## Fetuin B (FETUB) in Equus caballus [F6RRV1]

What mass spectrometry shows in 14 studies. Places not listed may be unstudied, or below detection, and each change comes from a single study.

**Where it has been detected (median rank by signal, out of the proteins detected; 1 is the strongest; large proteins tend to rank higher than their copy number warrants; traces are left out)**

• common digital extensor tendon  rank 130 of 3800 (1 study)
• deep digital flexor tendon  rank 130 of 3900 (1 study)
• superficial digital flexor tendon  rank 160 of 4600 (1 study)
• blood plasma  rank 36 of 110 (2 studies, 35 to 38)
• dental pulp  rank 110 of 880 (1 study)
• uterine fluid  rank 77 of 360 (1 study)
• peritoneal fluid  rank 46 of 100 (1 study)
• right ventricle  rank 430 of 4600 (1 study)
• left atrium  rank 370 of 3100 (3 studies, 270 to 660)
• articular cartilage  rank 370 of 3000 (1 study)
• endometrium  rank 360 of 2000 (1 study)
• right atrium  rank 510 of 3900 (2 studies, 370 to 650)
• synovial fluid  rank 180 of 420 (2 studies, 30 to 330)
• seminal plasma  rank 280 of 550 (1 study)
• left ventricle  rank 820 of 3600 (2 studies, 470 to 1200)

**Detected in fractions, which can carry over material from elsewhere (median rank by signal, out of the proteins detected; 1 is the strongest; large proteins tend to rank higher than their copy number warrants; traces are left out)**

• blood plasma, depleted of abundant proteins  rank 49 of 930 (1 study)
• synovial fluid, depleted of abundant proteins  rank 55 of 280 (1 study)